== CORO1C Coronin-1C in Homo sapiens [Q9ULV4] (entries 1 to 267 of 1336) ==

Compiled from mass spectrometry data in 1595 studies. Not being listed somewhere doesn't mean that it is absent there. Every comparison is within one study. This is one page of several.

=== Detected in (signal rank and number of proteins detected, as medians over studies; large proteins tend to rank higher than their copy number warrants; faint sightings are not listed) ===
• platelets [rank 65 of 3100 (7 studies, 20 to 490)]
• valve interstitial cells [rank 110 of 7600 (1 study)]
• microglia [rank 120 of 7200 (1 study)]
• IMR-90 cells [rank 120 of 7500 (1 study)]
• MRC-5 cells (Homo sapiens with Simian adenovirus Y25 with Severe acute respiratory syndrome coronavirus 2) [rank 110 of 5900 (1 study)]
• TIG-3 cells [rank 120 of 6700 (1 study)]
• MDA-MB-231-LM2 cells [rank 110 of 5600 (1 study)]
• HFFF2 cells [rank 130 of 6700 (1 study)]
• SNU-423 cells [rank 130 of 6600 (1 study)]
• osteoblasts [rank 150 of 7100 (1 study)]
• iPSC-derived astrocytes (Homo sapiens with JC polyomavirus) [rank 160 of 7600 (1 study)]
• hTERT RPE-1 cells [rank 160 of 7100 (3 studies, 110 to 240)]
• 1BR3-hTERT cells [rank 160 of 7400 (1 study)]
• iPSC-derived endothelial cells [rank 160 of 6700 (1 study)]
• iPSC-derived macrophages [rank 130 of 4500 (4 studies, 98 to 220)]
• BLM cells [rank 170 of 7700 (1 study)]
• hepatic stellate cells [rank 160 of 6400 (1 study)]
• RCC4 cells [rank 160 of 6300 (1 study)]
• iPSC-derived neural cells [rank 180 of 8300 (1 study)]
• RKO cells [rank 150 of 5600 (8 studies, middle half 120 to 310)]
• myoblasts (Homo sapiens with Zika virus) [rank 110 of 3300 (1 study)]
• glioma stem cells [rank 170 of 7000 (3 studies, 81 to 180)]
• blood platelets [rank 88 of 1900 (3 studies, 65 to 140)]
• aortic smooth muscle cells [rank 150 of 5300 (1 study)]
• BJ-5ta cells [rank 160 of 6400 (1 study)]
• cancer-associated fibroblasts [rank 170 of 6700 (2 studies, 120 to 220)]
• ARPE-19 cells [rank 170 of 6600 (2 studies, 150 to 200)]
• Huh7 cells (Homo sapiens with SARS coronavirus) [rank 170 of 6500 (1 study)]
• HFFF-TERT fibroblasts (Homo sapiens with Vaccinia virus) [rank 180 of 6900 (2 studies, 170 to 180)]
• AC16 cells (Homo sapiens with Severe acute respiratory syndrome coronavirus 2) [rank 140 of 4400 (1 study)]
• renal proximal tubular epithelial cells (Homo sapiens with BK polyomavirus) [rank 190 of 7500 (1 study)]
• renal proximal tubular epithelial cells [rank 190 of 7500 (1 study)]
• HFFF-TERT fibroblasts [rank 190 of 6900 (2 studies, 190 to 200)]
• SK-MEL-147 cells [rank 210 of 8000 (1 study)]
• limbal epithelial stem cells [rank 150 of 4100 (1 study)]
• UPMM3 cells [rank 130 of 3200 (1 study)]
• bronchial epithelial cells (Homo sapiens with Severe acute respiratory syndrome-related coronavirus) [rank 180 of 5400 (1 study)]
• low-grade serous ovarian carcinoma cell lines [rank 180 of 5500 (1 study)]
• bronchial epithelial cells (Homo sapiens with Severe acute respiratory syndrome coronavirus 2) [rank 180 of 5400 (1 study)]
• colon submucosa/wall [rank 140 of 3000 (1 study)]
• kidney tubular epithelial cells [rank 240 of 9200 (1 study)]
• fibroblasts (Homo sapiens with Human betaherpesvirus 5) [rank 210 of 6900 (1 study)]
• luminal progenitor cells [rank 200 of 5800 (1 study)]
• SNU-C5 cells (Homo sapiens with Escherichia coli) [rank 250 of 9100 (1 study)]
• SNU-C5 cells [rank 240 of 8000 (1 study)]
• WI-38 cells [rank 140 of 2500 (1 study)]
• A1847 cells [rank 180 of 4400 (1 study)]
• MRC-5 cells [rank 160 of 3500 (3 studies, 110 to 220)]
• dental pulp stem cells [rank 190 of 4400 (1 study)]
• HBLAK cells [rank 140 of 2400 (1 study)]
• OVCAR-8 cells [rank 190 of 4100 (2 studies, 62 to 320)]
• glioblastoma stem cells [rank 160 of 2900 (2 studies)]
• HFFF2 cells (Homo sapiens with Human betaherpesvirus 5) [rank 240 of 6800 (1 study)]
• K029A cells [rank 240 of 6600 (1 study)]
• A-498 cells [rank 260 of 7400 (1 study)]
• pluripotent stem cell-derived neurons [rank 190 of 4100 (1 study)]
• fibroblasts [rank 250 of 6800 (5 studies, 140 to 320)]
• HFE145 cells [rank 150 of 2400 (1 study)]
• olfactory neuroepithelial cells [rank 160 of 2900 (1 study)]
• SK-N-SH cells (Homo sapiens with Severe acute respiratory syndrome coronavirus 2) [rank 210 of 4600 (1 study)]
• monocyte-derived macrophages [rank 190 of 3900 (10 studies, middle half 140 to 230)]
• peripheral blood mononuclear cells [rank 240 of 5900 (5 studies, 130 to 1300)]
• iPSC-derived neuronal cells [rank 270 of 7600 (1 study)]
• HEL92.1.7 cells [rank 240 of 5800 (1 study)]
• bone marrow mesenchymal stromal cells [rank 220 of 4800 (2 studies, 92 to 350)]
• fibroblasts (Homo sapiens with human cytomegalovirus) [rank 260 of 6600 (1 study)]
• proximal tubular epithelial cells [rank 260 of 6400 (1 study)]
• SGBS preadipocytes [rank 160 of 2600 (1 study)]
• monocyte-derived mature dendritic cells (Homo sapiens with Human alphaherpesvirus 1) [rank 200 of 3900 (1 study)]
• SK-MEL-28 cells [rank 270 of 7000 (2 studies, 240 to 300)]
• mesangial cells [rank 270 of 6800 (1 study)]
• induced neurons [rank 250 of 5900 (5 studies, 200 to 840)]
• monocyte-derived mature dendritic cells (Homo sapiens with Human alphaherpesvirus 2) [rank 200 of 3900 (1 study)]
• MD55A3 cells [rank 290 of 7700 (1 study)]
• bone marrow mesenchymal progenitor cells [rank 190 of 3500 (1 study)]
• HK-2 cells (Homo sapiens with Severe acute respiratory syndrome coronavirus 2) [rank 220 of 4300 (1 study)]
• UPMM2 cells [rank 180 of 3000 (1 study)]
• urothelial cells [rank 290 of 7500 (1 study)]
• N/TERT-1 keratinocytes [rank 280 of 6900 (1 study)]
• ovarian clear cell carcinoma cells [rank 260 of 6100 (1 study)]
• mature monocyte-derived dendritic cells [rank 210 of 3800 (1 study)]
• VM-Cub-1 cells [rank 170 of 2400 (1 study)]
• mature monocyte-derived dendritic cells (Homo sapiens with human herpesvirus 2) [rank 210 of 3800 (1 study)]
• monocyte-derived mature dendritic cells [rank 220 of 3900 (1 study)]
• HFFF-TERT fibroblasts (Homo sapiens with Human betaherpesvirus 5) [rank 290 of 7000 (2 studies, 260 to 320)]
• 1321N1 cells [rank 360 of 11000 (1 study)]
• urothelial cells (Homo sapiens with BK polyomavirus) [rank 310 of 7500 (1 study)]
• C-28/I2 cells [rank 220 of 3800 (1 study)]
• synovial membrane [rank 300 of 7000 (1 study)]
• myoblasts [rank 190 of 2700 (2 studies, 120 to 250)]
• astrocytes [rank 230 of 4000 (3 studies, 210 to 230)]
• HPNE cells [rank 250 of 4900 (1 study)]
• Calu-3 cells (Homo sapiens with Severe acute respiratory syndrome coronavirus 2) [rank 310 of 7400 (4 studies, 190 to 730)]
• circulating osteoprogenitor cells [rank 190 of 2900 (1 study)]
• KGN cells [rank 230 of 4100 (3 studies, 130 to 300)]
• Hep3B2.1-7 cells [rank 300 of 6600 (1 study)]
• skin fibroblasts [rank 240 of 4100 (9 studies, middle half 160 to 410)]
• endothelial colony forming cells [rank 340 of 8300 (1 study)]
• dermal fibroblasts [rank 270 of 5300 (10 studies, middle half 210 to 400)]
• pleura [rank 280 of 5500 (1 study)]
• fibroblasts (Homo sapiens with Murine respirovirus) [rank 320 of 7300 (1 study)]
• RPE1 cells [rank 200 of 3000 (6 studies, 160 to 290)]
• SKOV3-IP1 cells [rank 300 of 6300 (1 study)]
• HLE-B3 cells [rank 260 of 4600 (1 study)]
• double-positive cells [rank 290 of 5800 (1 study)]
• SW1710 cells [rank 190 of 2500 (1 study)]
• HSMM-C3 cells [rank 240 of 4100 (1 study)]
• mature monocyte-derived dendritic cells (Homo sapiens with human herpesvirus 1) [rank 230 of 3800 (1 study)]
• HMEC-1 cells [rank 220 of 3300 (1 study)]
• PANC-1 and stellate cell co-culture [rank 180 of 2200 (1 study)]
• neurons [rank 290 of 5800 (1 study)]
• pancreatic stellate cells [rank 200 of 2600 (2 studies, 66 to 330)]
• H226 cells [rank 220 of 3100 (1 study)]
• GSC456 glioblastoma stem cells [rank 330 of 7000 (1 study)]
• HFF-1 cells (Homo sapiens with Monkeypox virus) [rank 220 of 3000 (1 study)]
• Tig120 fibroblasts [rank 240 of 3500 (1 study)]
• cholangiocytes [rank 350 of 7500 (1 study)]
• A549 cells (Homo sapiens with Human adenovirus C serotype 5) [rank 300 of 5600 (1 study)]
• adipose-derived stem cells [rank 220 of 3100 (1 study)]
• meibomian gland carcinoma cells [rank 250 of 3800 (1 study)]
• UPMD2 cells [rank 230 of 3200 (1 study)]
• MCF7 and T47D cells [rank 350 of 7400 (1 study)]
• placenta barrier model [rank 340 of 7000 (1 study)]
• bone marrow stromal stem cells [rank 250 of 3700 (1 study)]
• iPSC-derived microglia [rank 290 of 4800 (4 studies, 170 to 470)]
• Ewing sarcoma cells [rank 360 of 7300 (1 study)]
• intervertebral disc (Homo sapiens with Mycobacterium tuberculosis) [rank 160 of 1400 (1 study)]
• SK-HEP-1 cells [rank 260 of 3600 (1 study)]
• kidney endothelial cells [rank 390 of 8500 (1 study)]
• CD34+ hematopoietic stem/progenitor cells [rank 350 of 7000 (1 study)]
• OECM-1 cells [rank 350 of 6700 (1 study)]
• HT-1080 cells [rank 310 of 5000 (5 studies, 170 to 480)]
• A549 cells (Homo sapiens with Influenza B virus) [rank 320 of 5300 (1 study)]
• RD cells [rank 380 of 7700 (2 studies, 250 to 520)]
• myotubes [rank 220 of 2500 (3 studies, 200 to 240)]
• pericytes [rank 350 of 6500 (1 study)]
• cortical neurons [rank 200 of 2200 (1 study)]
• brain endothelial cells [rank 410 of 8500 (1 study)]
• lung endothelial cells [rank 410 of 8500 (1 study)]
• dermal lymphatic endothelial cells [rank 300 of 4600 (1 study)]
• pancreatic tumor [rank 390 of 7600 (3 studies, 320 to 770)]
• MEL202 R625G-DEG cells [rank 400 of 7900 (1 study)]
• SK-MEL-2 cells [rank 370 of 6600 (1 study)]
• liver endothelial cells [rank 420 of 8400 (1 study)]
• 92-1 cells [rank 250 of 2900 (1 study)]
• VL-17A cells [rank 360 of 6100 (1 study)]
• liver sinusoidal endothelial cells [rank 380 of 6800 (1 study)]
• OMM2.5 cells [rank 270 of 3400 (1 study)]
• Panc 10.05 cells [rank 340 of 5500 (1 study)]
• HCCLM3 cells [rank 360 of 5800 (1 study)]
• cardiac fibroblasts [rank 260 of 3200 (2 studies, 250 to 280)]
• neuroepithelial stem cells [rank 270 of 3200 (1 study)]
• iPSC-derived myoblasts [rank 360 of 5700 (1 study)]
• KM12L4a cells [rank 350 of 5600 (1 study)]
• choroid plexus organoids [rank 380 of 6300 (1 study)]
• MDA-MB-231 cells [rank 310 of 4300 (38 studies, middle half 180 to 530)]
• WPMY-1 cells [rank 260 of 3100 (1 study)]
• SK-N-SH cells (Homo sapiens with West Nile virus) [rank 270 of 3200 (1 study)]
• HFFF-TERT fibroblasts (Homo sapiens with human cytomegalovirus) [rank 360 of 5800 (1 study)]
• aortic endothelial cells [rank 380 of 6100 (2 studies, 240 to 510)]
• femoral artery [rank 290 of 3600 (1 study)]
• foreskin fibroblasts [rank 260 of 3000 (3 studies, 110 to 280)]
• mesenchymal stem cells [rank 330 of 4800 (4 studies, 120 to 420)]
• MM.1S cells [rank 360 of 5600 (8 studies, middle half 300 to 500)]
• WM239A cells [rank 410 of 7200 (1 study)]
• PSN1 cells [rank 460 of 8900 (1 study)]
• Hs68 cells [rank 170 of 1200 (1 study)]
• neural stem cells [rank 450 of 8400 (2 studies, 440 to 460)]
• U251 cells [rank 360 of 5400 (3 studies, 320 to 400)]
• Caco-2 cells (Homo sapiens with Severe acute respiratory syndrome coronavirus 2) [rank 350 of 5100 (4 studies, 310 to 640)]
• NCI-H1975 cells [rank 370 of 5500 (2 studies, 340 to 400)]
• PC-3 and PC-3M cells [rank 250 of 2600 (1 study)]
• prostate [rank 250 of 2500 (5 studies, 200 to 2900)]
• CHP-212 cells [rank 220 of 1900 (1 study)]
• QBI-293 cells [rank 420 of 7000 (1 study)]
• JHOC-5 cells [rank 410 of 6900 (2 studies, 410 to 420)]
• SK-N-SH cells (Homo sapiens with Japanese encephalitis virus) [rank 280 of 3200 (1 study)]
• GAMG cells [rank 420 of 7000 (2 studies, 410 to 430)]
• astrocytes (Homo sapiens with Severe acute respiratory syndrome coronavirus 2) [rank 380 of 5600 (1 study)]
• medulloblastoma tumor [rank 460 of 8300 (1 study)]
• 451Lu cells [rank 320 of 4000 (1 study)]
• osteosarcoma cells [rank 430 of 7100 (1 study)]
• HFF-1 cells [rank 350 of 4700 (4 studies, 240 to 370)]
• LS180 cells [rank 530 of 11000 (1 study)]
• 3D intestinal model [rank 170 of 1100 (1 study)]
• U-87 MG cells [rank 370 of 5200 (4 studies, 360 to 440)]
• A549 cells (Homo sapiens with Simian adenovirus Y25 with Severe acute respiratory syndrome coronavirus 2) [rank 410 of 6400 (1 study)]
• bone marrow mesenchymal stem cells [rank 320 of 4000 (3 studies, 210 to 480)]
• A431 cells [rank 400 of 6200 (4 studies, 290 to 500)]
• UM-UC-3 cells [rank 330 of 4100 (2 studies, 190 to 470)]
• hippocampal graft (Homo sapiens with Mus musculus) [rank 450 of 7600 (1 study)]
• NB1 cells [rank 480 of 8300 (2 studies, 330 to 620)]
• articular chondrocytes [rank 330 of 4000 (2 studies, 200 to 460)]
• A549 cells (Homo sapiens with Influenza A virus) [rank 440 of 7100 (4 studies, 340 to 600)]
• LS1034 cells [rank 460 of 7900 (1 study)]
• Huh7 cells [rank 420 of 6500 (14 studies, middle half 350 to 790)]
• telencephalic organoids [rank 400 of 5900 (1 study)]
• Huh7 cells (Homo sapiens with MERS coronavirus) [rank 430 of 6900 (1 study)]
• midbrain organoids [rank 350 of 4400 (2 studies, 280 to 410)]
• BT-549 cells [rank 400 of 5900 (4 studies, 180 to 1100)]
• THP-1 macrophages (Homo sapiens with Vaccinia virus) [rank 450 of 7200 (1 study)]
• diffuse intrinsic pontine glioma cells [rank 270 of 2600 (1 study)]
• DKFZ-BT40 cells [rank 400 of 5600 (1 study)]
• cardiac endothelial cells [rank 490 of 8400 (1 study)]
• A549 cells [rank 420 of 6200 (31 studies, middle half 330 to 530)]
• pericytes (Homo sapiens with Human immunodeficiency virus 1 with Severe acute respiratory syndrome coronavirus 2) [rank 430 of 6500 (1 study)]
• Flp-In T-REx 293 cells [rank 490 of 8300 (1 study)]
• menstrual blood-derived mesenchymal stem cells [rank 190 of 1300 (1 study)]
• chorionic villi [rank 210 of 1500 (1 study)]
• BPH1 cells [rank 210 of 1600 (1 study)]
• SK-N-SH cells [rank 310 of 3300 (1 study)]
• tumor [rank 430 of 6200 (1 study)]
• astrocytes (Homo sapiens with Human immunodeficiency virus 1 with Severe acute respiratory syndrome coronavirus 2) [rank 400 of 5600 (1 study)]
• OKF6/TERT1 cells [rank 350 of 4100 (1 study)]
• iPSC-derived neurons [rank 450 of 6800 (6 studies, 220 to 900)]
• iPSC-derived astrocytes [rank 450 of 6800 (4 studies, 220 to 740)]
• iPSC-derived dopaminergic neurons [rank 510 of 8800 (1 study)]
• ES-2 cells [rank 380 of 4800 (1 study)]
• Huh7 cells (Homo sapiens with Severe acute respiratory syndrome coronavirus 2) [rank 430 of 5900 (2 studies, 390 to 460)]
• umbilical vein endothelial cells [rank 360 of 4100 (6 studies, 290 to 730)]
• macrophages [rank 340 of 3600 (2 studies, 270 to 400)]
• dermal microvascular endothelial cells [rank 460 of 6700 (2 studies, 280 to 630)]
• CHLA-266 cells [rank 290 of 2700 (1 study)]
• HUVEC-CS cells [rank 430 of 5900 (1 study)]
• giant cell tumor of bone cells [rank 470 of 7000 (1 study)]
• SK-MEL-239 cells [rank 390 of 4700 (1 study)]
• blood outgrowth endothelial cells [rank 520 of 8300 (1 study)]
• KM12 cells [rank 420 of 5500 (2 studies, 200 to 640)]
• Calu-3 cells [rank 490 of 7400 (2 studies, 190 to 790)]
• tumor pericytes [rank 420 of 5600 (1 study)]
• HMC3 cells [rank 510 of 8100 (2 studies)]
• LM2 cells [rank 490 of 7400 (1 study)]
• SF188 cells [rank 300 of 2800 (1 study)]
• mammary epithelial and breast cancer cell lines [rank 380 of 4300 (1 study)]
• lateral ganglionic eminence [rank 160 of 770 (1 study)]
• lung microvascular endothelial cells [rank 390 of 4600 (1 study)]
• LGG275 astrocytoma cells [rank 420 of 5300 (1 study)]
• SW480 cells [rank 480 of 6700 (8 studies, middle half 420 to 710)]
• testicular peritubular cells [rank 300 of 2600 (2 studies, 200 to 400)]
• thrombus [rank 250 of 1800 (2 studies, 110 to 380)]
• brain microvascular endothelial cells [rank 410 of 4900 (5 studies, 360 to 600)]
• SUM159PT cells [rank 440 of 5600 (6 studies, 200 to 1100)]
• internal thoracic artery endothelial cells [rank 330 of 3000 (1 study)]
• gastric cancer cell lines [rank 520 of 7500 (1 study)]
• PEO1 cells [rank 480 of 6300 (1 study)]
• skin organoid epidermis [rank 510 of 7100 (1 study)]
• UMRC-2 cells [rank 300 of 2400 (1 study)]
• triple-negative breast cancer cells [rank 290 of 2300 (1 study)]
• LPS141 cells [rank 500 of 6600 (1 study)]
• cortical organoids [rank 420 of 4800 (5 studies, 220 to 630)]
• DKFZ-BT66 cells [rank 460 of 5700 (1 study)]
• MO3.13 cells [rank 260 of 1800 (4 studies, 7 to 370)]
• HMy2.C1R cells [rank 540 of 7700 (1 study)]
• cultured cancer cells [rank 560 of 8300 (1 study)]
• LX-2 cells [rank 530 of 7300 (2 studies, 500 to 560)]
• NCI-H1568 cells [rank 520 of 7200 (1 study)]
• leukocytes [rank 180 of 880 (1 study)]
• cancer cell lines [rank 520 of 6900 (2 studies, 510 to 520)]
• Panc-1 cells [rank 460 of 5600 (8 studies, middle half 420 to 500)]
• BT12 cells [rank 300 of 2400 (1 study)]
• coronary artery endothelial cells [rank 390 of 3900 (4 studies, 300 to 610)]
• cerebral organoids [rank 460 of 5400 (9 studies, middle half 420 to 580)]
• THP-1 macrophages [rank 350 of 3200 (11 studies, middle half 300 to 440)]
• DU145 cells [rank 490 of 6200 (2 studies, 450 to 530)]
• 3D bone model [rank 360 of 3300 (1 study)]
• SU.86.86 cells [rank 550 of 7900 (1 study)]
• Flp-In 293 cells [rank 550 of 7700 (1 study)]